# Fyb2 – FYN-binding protein 2 in Mus musculus

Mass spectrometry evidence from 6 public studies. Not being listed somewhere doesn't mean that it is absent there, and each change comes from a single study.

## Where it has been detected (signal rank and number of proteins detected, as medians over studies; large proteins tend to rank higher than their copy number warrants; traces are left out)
- liver [no. 5300 of 8400 (2 studies, 4600 to 6000)]

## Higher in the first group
- wild-type C. rodentium-attached cells (6 dpi) vs uninfected, in EpCAM+ colonic epithelial cells sorted from distal colon of C57BL/6 mice: 6.3× (n=3)
- CRM12 C. rodentium-attached cells (6 dpi) vs uninfected, in EpCAM+ colonic epithelial cells sorted from distal colon of C57BL/6 mice: 5.4× (n=3)
- C. rodentium-attached vs non-attached cells, wild-type infection at 6 dpi, in EpCAM+ colonic epithelial cells sorted from distal colon of C57BL/6 mice: 2.4× (n=3)
- hepatocyte Tsc1 knockout with RagA GTP vs wild type, in livers of adult female mice after 24 h fasting: 1.9× (n=4)
- hepatocyte-specific Atg7 knockout vs control, in cytoplasmic fraction of livers from 3-month-old C57BL/6 mice: 4.8×
- postnatal day 5 vs day 2, in oocytes isolated from mouse ovaries: 3.9× (n=6)

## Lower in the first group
- postnatal day 15 vs day 10, in oocytes isolated from mouse ovaries: 1.7× (n=6)